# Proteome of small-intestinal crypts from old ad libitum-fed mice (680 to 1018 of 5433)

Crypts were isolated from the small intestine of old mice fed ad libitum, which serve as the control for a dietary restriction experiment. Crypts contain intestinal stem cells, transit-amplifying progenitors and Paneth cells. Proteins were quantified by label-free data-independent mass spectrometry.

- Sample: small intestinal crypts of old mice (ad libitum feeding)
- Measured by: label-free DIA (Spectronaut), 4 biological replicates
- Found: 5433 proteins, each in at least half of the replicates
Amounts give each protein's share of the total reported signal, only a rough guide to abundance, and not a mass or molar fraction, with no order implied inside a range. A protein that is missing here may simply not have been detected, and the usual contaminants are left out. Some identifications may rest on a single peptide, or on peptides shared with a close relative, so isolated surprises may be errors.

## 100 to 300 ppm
gene,name
Abcb1a,ATP-dependent translocase ABCB1
Acad8,"Isobutyryl-CoA dehydrogenase, mitochondrial"
Acad9,"Complex I assembly factor ACAD9, mitochondrial"
Acads,"Short-chain specific acyl-CoA dehydrogenase, mitochondrial"
Ace2,Angiotensin-converting enzyme 2
Acot13,Acyl-coenzyme A thioesterase 13
Acot7,Cytosolic acyl coenzyme A thioester hydrolase
Acox1,Peroxisomal acyl-coenzyme A oxidase 1
Acp6,Lysophosphatidic acid phosphatase type 6
Acsf2,"Medium-chain acyl-CoA ligase ACSF2, mitochondrial"
Adh5,Alcohol dehydrogenase class-3
Adrm1,Proteasomal ubiquitin receptor ADRM1
Afg3l2,Mitochondrial inner membrane m-AAA protease component AFG3L2
Aftph,Aftiphilin
Akr1b1,Aldo-keto reductase family 1 member B1
Akr1b7,Aldo-keto reductase family 1 member B7
Akr1c13,Aldo-keto reductase family 1 member C13
Aldh1l1,Cytosolic 10-formyltetrahydrofolate dehydrogenase
Aldh3a2,Aldehyde dehydrogenase family 3 member A2
Aldh5a1,"Succinate-semialdehyde dehydrogenase, mitochondrial"
Ankzf1,tRNA endonuclease ANKZF1
Anxa11,Annexin A11
Aoc1,Diamine oxidase [copper-containing]
Ap1b1,AP-1 complex subunit beta-1
Ap2m1,AP-2 complex subunit mu
Ap2s1,AP-2 complex subunit sigma
Api5,Apoptosis inhibitor 5
Apoa4,Apolipoprotein A-IV
Apob,Apolipoprotein B-100
Apool,MICOS complex subunit Mic27
Arcn1,Coatomer subunit delta
Arf1,ADP-ribosylation factor 1
Arf5,ADP-ribosylation factor 5
Arl1,ADP-ribosylation factor-like protein 1
Atad1,Outer mitochondrial transmembrane helix translocase
Atad3a,ATPase family AAA domain-containing protein 3A
Atox1,Copper transport protein ATOX1
Atp5mg,"ATP synthase F(0) complex subunit g, mitochondrial"
Atp5mk,"ATP synthase F(0) complex subunit k, mitochondrial"
Atp8b1,Phospholipid-transporting ATPase IC
Bcap31,B-cell receptor-associated protein 31
Bpnt1,"3'(2'),5'-bisphosphate nucleotidase 1"
Calml4,Calmodulin-like protein 4
Calu,Calumenin
Cand1,Cullin-associated NEDD8-dissociated protein 1
Cap1,Adenylyl cyclase-associated protein 1
Caprin1,Caprin-1
Capza2,F-actin-capping protein subunit alpha-2
Casp7,Caspase-7
Cbx3,Chromobox protein homolog 3
Ccar2,Cell cycle and apoptosis regulator protein 2
Cct4,T-complex protein 1 subunit delta
Cct7,T-complex protein 1 subunit eta
Cdc37,Hsp90 co-chaperone Cdc37
Cdx1,Homeobox protein CDX-1
Celf1,CUGBP Elav-like family member 1
Cept1,Choline/ethanolaminephosphotransferase 1
Ces1,Liver carboxylesterase 1
Ces1d,Carboxylesterase 1D
Chchd4,Mitochondrial intermembrane space import and assembly protein 40
Cisd2,CDGSH iron-sulfur domain-containing protein 2
Cisd3,"CDGSH iron-sulfur domain-containing protein 3, mitochondrial"
Clasp2,CLIP-associating protein 2
Clca1,Calcium-activated chloride channel regulator 1
Cldn15,Claudin-15
Cldn7,Claudin-7
Clint1,Clathrin interactor 1
Clta,Clathrin light chain A
Cltb,Clathrin light chain B
Cluh,Clustered mitochondria protein homolog
Cnpy2,Protein canopy homolog 2
Comt,Catechol O-methyltransferase
Copg1,Coatomer subunit gamma-1
Copz1,Coatomer subunit zeta-1
Coq6,"Ubiquinone biosynthesis monooxygenase COQ6, mitochondrial"
Coq9,"Ubiquinone biosynthesis protein COQ9, mitochondrial"
Coro1b,Coronin-1B
Coro1c,Coronin-1C
Cox17,Cytochrome c oxidase copper chaperone
Cox7a1,"Cytochrome c oxidase subunit 7A1, mitochondrial"
Cpt2,"Carnitine O-palmitoyltransferase 2, mitochondrial"
Crocc,Rootletin
Cse1l,Exportin-2
Cth,Cystathionine gamma-lyase
Ctnna2,Catenin alpha-2
Ctsa,Lysosomal protective protein
Ctsc,Dipeptidyl peptidase 1
Ctsd,Cathepsin D
Cyp2b10,Cytochrome P450 2B10
Cyp3a11,Cytochrome P450 3A11
Cyp4v2,Cytochrome P450 4V2
Ddost,Dolichyl-diphosphooligosaccharide--protein glycosyltransferase 48 kDa subunit
Dgat1,Diacylglycerol O-acyltransferase 1
Dhx15,ATP-dependent RNA helicase DHX15
Dis3,Exosome complex exonuclease RRP44
Dnaja1,DnaJ homolog subfamily A member 1
Dnaja2,DnaJ homolog subfamily A member 2
Dynll2,"Dynein light chain 2, cytoplasmic"
Ech1,"Delta(3,5)-Delta(2,4)-dienoyl-CoA isomerase, mitochondrial"
Efhd2,EF-hand domain-containing protein D2
Eif2s2,Eukaryotic translation initiation factor 2 subunit 2
Eif2s3y,"Eukaryotic translation initiation factor 2 subunit 3, Y-linked"
Eif3c,Eukaryotic translation initiation factor 3 subunit C
Eif3f,Eukaryotic translation initiation factor 3 subunit F
Eif3l,Eukaryotic translation initiation factor 3 subunit L
Eif4a3,Eukaryotic initiation factor 4A-III
Eif4g1,Eukaryotic translation initiation factor 4 gamma 1
Emc1,ER membrane protein complex subunit 1
Emc4,ER membrane protein complex subunit 4
Eprs1,Bifunctional glutamate/proline--tRNA ligase
Eps8l3,Epidermal growth factor receptor kinase substrate 8-like protein 3
Ergic1,Endoplasmic reticulum-Golgi intermediate compartment protein 1
Erp29,Endoplasmic reticulum resident protein 29
Etf1,Eukaryotic peptide chain release factor subunit 1
Etfdh,"Electron transfer flavoprotein-ubiquinone oxidoreductase, mitochondrial"
Evpl,Envoplakin
Exosc5,Exosome complex component RRP46
Faah,Fatty-acid amide hydrolase 1
Fam136a,Protein FAM136A
Fam234a,Protein FAM234A
Fam3d,Protein FAM3D
Fkbp1a,Peptidyl-prolyl cis-trans isomerase FKBP1A
Flnb,Filamin-B
Fubp1,Far upstream element-binding protein 1
G3bp1,Ras GTPase-activating protein-binding protein 1
Galm,Galactose mutarotase
Galnt7,N-acetylgalactosaminyltransferase 7
Gars1,Glycine--tRNA ligase
Gatd3,"Glutamine amidotransferase-like class 1 domain-containing protein 3, mitochondrial"
Gfm1,"Elongation factor G, mitochondrial"
Glb1l,Beta-galactosidase-1-like protein
Glod4,Glyoxalase domain-containing protein 4
Glrx3,Glutaredoxin-3
Gls,"Glutaminase kidney isoform, mitochondrial"
Gmppb,Mannose-1-phosphate guanylyltransferase catalytic subunit beta
Golm1,Golgi membrane protein 1
Gpi,Glucose-6-phosphate isomerase
Gpx2,Glutathione peroxidase 2
Grn,Progranulin
Grpel1,"GrpE protein homolog 1, mitochondrial"
Gsr,"Glutathione reductase, mitochondrial"
Gstk1,Glutathione S-transferase kappa 1
Gstm1,Glutathione S-transferase Mu 1
Gstm3,Glutathione S-transferase Mu 3
Hdac2,Histone deacetylase 2
Hdgf,Hepatoma-derived growth factor
Hdhd3,Haloacid dehalogenase-like hydrolase domain-containing protein 3
Hdlbp,Vigilin
Hint2,Adenosine 5'-monophosphoramidase HINT2
Hmga1,High mobility group protein HMG-I/HMG-Y
Hmgcl,"Hydroxymethylglutaryl-CoA lyase, mitochondrial"
Hnrnpdl,Heterogeneous nuclear ribonucleoprotein D-like
Hprt1,Hypoxanthine-guanine phosphoribosyltransferase
Hsd17b10,3-hydroxyacyl-CoA dehydrogenase type-2
Hsph1,Heat shock protein 105 kDa
Iars2,"Isoleucine--tRNA ligase, mitochondrial"
Impa1,Inositol monophosphatase 1
Inf2,Inverted formin-2
Itga6,Integrin alpha-6
Itgb1,Integrin beta-1
Itgb4,Integrin beta-4
Ivd,"Isovaleryl-CoA dehydrogenase, mitochondrial"
Kars1,Lysine--tRNA ligase
Kif21b,Kinesin-like protein KIF21B
Kpnb1,Importin subunit beta-1
Lamp2,Lysosome-associated membrane glycoprotein 2
Lgals3bp,Galectin-3-binding protein
Lgals9,Galectin-9
Lima1,LIM domain and actin-binding protein 1
Lman2,Vesicular integral-membrane protein VIP36
Lonp1,"Lon protease homolog, mitochondrial"
Lpcat3,Lysophospholipid acyltransferase 5
Lsm8,U6 snRNA-associated Sm-like protein LSm8
Lypla1,Acyl-protein thioesterase 1
Mal2,Protein MAL2
Mapk13,Mitogen-activated protein kinase 13
Marcks,Myristoylated alanine-rich C-kinase substrate
Mcm3,DNA replication licensing factor MCM3
Mcu,"Calcium uniporter protein, mitochondrial"
Mmut,"Methylmalonyl-CoA mutase, mitochondrial"
Mogat2,2-acylglycerol O-acyltransferase 2
Mpc1,Mitochondrial pyruvate carrier 1
Mpdu1,Mannose-P-dolichol utilization defect 1 protein
Mrpl21,Large ribosomal subunit protein bL21m
Mrpl22,Large ribosomal subunit protein uL22m
Msra,Mitochondrial peptide methionine sulfoxide reductase
Mtco1,Cytochrome c oxidase subunit 1
Mtx1,Metaxin-1
Mydgf,Myeloid-derived growth factor
Myh10,Myosin-10
Mylk,"Myosin light chain kinase, smooth muscle"
Myo6,Unconventional myosin-VI
Naca,"Nascent polypeptide-associated complex subunit alpha, muscle-specific form"
Naxe,NAD(P)H-hydrate epimerase
Ncln,BOS complex subunit NCLN
Ndufa1,NADH dehydrogenase [ubiquinone] 1 alpha subcomplex subunit 1
Ndufa12,NADH dehydrogenase [ubiquinone] 1 alpha subcomplex subunit 12
Ndufa2,NADH dehydrogenase [ubiquinone] 1 alpha subcomplex subunit 2
Ndufa5,NADH dehydrogenase [ubiquinone] 1 alpha subcomplex subunit 5
Ndufa6,NADH dehydrogenase [ubiquinone] 1 alpha subcomplex subunit 6
Ndufa9,"NADH dehydrogenase [ubiquinone] 1 alpha subcomplex subunit 9, mitochondrial"
Ndufb3,NADH dehydrogenase [ubiquinone] 1 beta subcomplex subunit 3
Ndufs5,NADH dehydrogenase [ubiquinone] iron-sulfur protein 5
Ndufs6,"NADH dehydrogenase [ubiquinone] iron-sulfur protein 6, mitochondrial"
Ndufs7,"NADH dehydrogenase [ubiquinone] iron-sulfur protein 7, mitochondrial"
Ndufs8,"NADH dehydrogenase [ubiquinone] iron-sulfur protein 8, mitochondrial"
Ndufv3,"NADH dehydrogenase [ubiquinone] flavoprotein 3, mitochondrial"
Nfu1,"NFU1 iron-sulfur cluster scaffold homolog, mitochondrial"
Nipsnap1,Protein NipSnap homolog 1
Nme1,Nucleoside diphosphate kinase A
Nomo1,BOS complex subunit NOMO1
Nop56,Nucleolar protein 56
Npc2,NPC intracellular cholesterol transporter 2
Npm3,Nucleoplasmin-3
Nt5c,"5'(3')-deoxyribonucleotidase, cytosolic type"
Nudc,Nuclear migration protein nudC
Odr4,Protein odr-4 homolog
Ostc,Oligosaccharyltransferase complex subunit OSTC
Pabpn1,Polyadenylate-binding protein 2
Pcca,"Propionyl-CoA carboxylase alpha chain, mitochondrial"
Pde12,"2',5'-phosphodiesterase 12"
Pdxdc1,Pyridoxal-dependent decarboxylase domain-containing protein 1
Pdzk1,Na(+)/H(+) exchange regulatory cofactor NHE-RF3
Pex3,Peroxisomal biogenesis factor 3
Pfkp,"ATP-dependent 6-phosphofructokinase, platelet type"
Plp2,Proteolipid protein 2
Polrmt,"DNA-directed RNA polymerase, mitochondrial"
Pon3,Serum paraoxonase/lactonase 3
Ppa2,"Inorganic pyrophosphatase 2, mitochondrial"
Ppp1r1b,Protein phosphatase 1 regulatory subunit 1B
Prdx4,Peroxiredoxin-4
Prep,Prolyl endopeptidase
Prpf8,Pre-mRNA-processing-splicing factor 8
Psma1,Proteasome subunit alpha type-1
Psma5,Proteasome subunit alpha type-5
Psmb2,Proteasome subunit beta type-2
Psmb4,Proteasome subunit beta type-4
Psmb6,Proteasome subunit beta type-6
Psmb8,Proteasome subunit beta type-8
Psmc2,26S proteasome regulatory subunit 7
Psmc3,26S proteasome regulatory subunit 6A
Psmc5,26S proteasome regulatory subunit 8
Psmd11,26S proteasome non-ATPase regulatory subunit 11
Psmd4,26S proteasome non-ATPase regulatory subunit 4
Ptk2,Focal adhesion kinase 1
Ptms,Parathymosin
Ptrh2,"Peptidyl-tRNA hydrolase 2, mitochondrial"
Pycr3,Pyrroline-5-carboxylate reductase 3
Rab1b,Ras-related protein Rab-1B
Rab25,Ras-related protein Rab-25
Rab3d,Ras-related protein Rab-3D
Rala,Ras-related protein Ral-A
Rbbp4,Histone-binding protein RBBP4
Rbm3,RNA-binding protein 3
Rbm47,RNA-binding protein 47
Rbm8a,RNA-binding protein 8A
Rcc1,Regulator of chromosome condensation
Rcc2,Protein RCC2
Reg3g,Regenerating islet-derived protein 3-gamma
Rnh1,Ribonuclease inhibitor
Rnpep,Aminopeptidase B
Rpl37a,Large ribosomal subunit protein eL43
Rps19,Small ribosomal subunit protein eS19
Rps23,Small ribosomal subunit protein uS12
Rps26,Small ribosomal subunit protein eS26
Rps27l,Small ribosomal subunit protein eS27-like
Ruvbl1,RuvB-like 1
S100a10,Protein S100-A10
Sap18,Histone deacetylase complex subunit SAP18
Sarnp,SAP domain-containing ribonucleoprotein
Sars1,"Serine--tRNA ligase, cytoplasmic"
Scfd1,Sec1 family domain-containing protein 1
Sec22b,Vesicle-trafficking protein SEC22b
Selenbp1,Methanethiol oxidase
Selenoi,Ethanolaminephosphotransferase 1
Serbp1,SERPINE1 mRNA-binding protein 1
Serhl,Serine hydrolase-like protein
Sf1,Splicing factor 1
Sfxn1,Sideroflexin-1
Sgpl1,Sphingosine-1-phosphate lyase 1
Skp1,S-phase kinase-associated protein 1
Slc25a1,"Tricarboxylate transport protein, mitochondrial"
Slc25a15,Mitochondrial ornithine transporter 1
Slc25a45,Solute carrier family 25 member 45
Slc27a4,Long-chain fatty acid transport protein 4
Slc2a2,"Solute carrier family 2, facilitated glucose transporter member 2"
Snrnp200,U5 small nuclear ribonucleoprotein 200 kDa helicase
Snrnp70,U1 small nuclear ribonucleoprotein 70 kDa
Snrpb/Snrpn,Small nuclear ribonucleoprotein-associated protein B
Snrpg,Small nuclear ribonucleoprotein G
Sod2,"Superoxide dismutase [Mn], mitochondrial"
Spcs1,Signal peptidase complex subunit 1
Spink1,Serine protease inhibitor Kazal-type 1
Spink4,Serine protease inhibitor Kazal-type 4
Spire2,Protein spire homolog 2
Sqor,"Sulfide:quinone oxidoreductase, mitochondrial"
Sri,Sorcin
Srrm2,Serine/arginine repetitive matrix protein 2
Ssbp1,"Single-stranded DNA-binding protein, mitochondrial"
Ssr1,Translocon-associated protein subunit alpha
Stt3a,Dolichyl-diphosphooligosaccharide--protein glycosyltransferase subunit STT3A
Stx12,Syntaxin-12
Sub1,Activated RNA polymerase II transcriptional coactivator p15
Sult1d1,Sulfotransferase 1 family member D1
Sumo3,Small ubiquitin-related modifier 3
Tango2,Transport and Golgi organization 2 homolog
Tapbp,Tapasin
Tars1,"Threonine--tRNA ligase 1, cytoplasmic"
Tbca,Tubulin-specific chaperone A
Tfam,"Transcription factor A, mitochondrial"
Thrap3,Thyroid hormone receptor-associated protein 3
Timm50,Mitochondrial import inner membrane translocase subunit TIM50
Timm8a1,Mitochondrial import inner membrane translocase subunit Tim8 A
Timm9,Mitochondrial import inner membrane translocase subunit Tim9
Tm9sf2,Transmembrane 9 superfamily member 2
Tm9sf3,Transmembrane 9 superfamily member 3
Tmed4,Transmembrane emp24 domain-containing protein 4
Tmed9,Transmembrane emp24 domain-containing protein 9
Tmod3,Tropomodulin-3
Tomm70,Mitochondrial import receptor subunit TOM70
Top1,DNA topoisomerase 1
Top2a,DNA topoisomerase 2-alpha
Tra2b,Transformer-2 protein homolog beta
Trim28,Transcription intermediary factor 1-beta
Tsfm,"Elongation factor Ts, mitochondrial"
Tst,Thiosulfate sulfurtransferase
Tuba1c,Tubulin alpha-1C chain
Txndc17,Thioredoxin domain-containing protein 17
Txnrd1,"Thioredoxin reductase 1, cytoplasmic"
U2af1,Splicing factor U2AF 35 kDa subunit
U2af2,Splicing factor U2AF 65 kDa subunit
U2surp,U2 snRNP-associated SURP motif-containing protein
Ugt1a1,UDP-glucuronosyltransferase 1A1
Ugt2a3,UDP-glucuronosyltransferase 2A3
Uqcrq,Cytochrome b-c1 complex subunit 8
Usp14,Ubiquitin carboxyl-terminal hydrolase 14
Vapb,Vesicle-associated membrane protein-associated protein B
Wars1,"Tryptophan--tRNA ligase, cytoplasmic"
Xpnpep1,Xaa-Pro aminopeptidase 1